## pygm, Alpha-1,4 glucan phosphorylase in Xenopus tropicalis

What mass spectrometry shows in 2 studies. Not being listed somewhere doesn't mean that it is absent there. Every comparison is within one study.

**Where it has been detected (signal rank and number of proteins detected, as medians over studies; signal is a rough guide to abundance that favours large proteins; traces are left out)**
- embryo	no. 330 of 1900 (1 study)
- back skin	no. 560 of 2100 (1 study)
- toe tip	no. 600 of 2300 (1 study)
- toe tip with claw	no. 1000 of 2100 (1 study)

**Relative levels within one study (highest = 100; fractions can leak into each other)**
- back skin 100, toe tip 86, toe tip with claw 36

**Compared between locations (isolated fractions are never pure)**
- Xenopus tropicalis | clawed inner toe tips vs back skin | 2.7× lower (n=3)